# SLC6A2 – Sodium-dependent noradrenaline transporter, Homo sapiens

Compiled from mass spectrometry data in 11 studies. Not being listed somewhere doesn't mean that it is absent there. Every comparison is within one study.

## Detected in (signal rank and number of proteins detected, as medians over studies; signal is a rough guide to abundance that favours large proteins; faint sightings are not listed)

* temporal artery — no. 750 of 4200 (1 study)
* occipital artery — no. 1900 of 4200 (1 study)
* SK-N-BE(2) cells — no. 3600 of 7600 (1 study)
* heart — no. 2900 of 4200 (1 study)
* SK-N-BE(2)-C cells — no. 3100 of 4700 (1 study)
* SH-SY5Y cells — no. 4100 of 7500 (5 studies, 2100 to 6000)

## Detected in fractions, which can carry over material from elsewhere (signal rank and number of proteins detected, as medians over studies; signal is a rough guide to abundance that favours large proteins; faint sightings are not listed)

* neuroblastoma xenograft, plasma membrane — no. 470 of 4300 (1 study)
* SK-N-BE(2)-C cells, plasma membrane — no. 870 of 4900 (1 study)
* SH-SY5Y cells, plasma membrane — no. 1200 of 4600 (1 study)

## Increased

* retinoic acid in 10% FBS for 6 days vs undifferentiated, in human SH-SY5Y neuroblastoma cells: 1.8-fold (n=3)
* differentiation for 10 days vs undifferentiated, wild type, in human SH-SY5Y neuroblastoma cells: 1.8-fold (n=3)

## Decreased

* differentiated vs undifferentiated, wild type, in human SH-SY5Y neuroblastoma cells: quantified only in Undiff WT (n=3)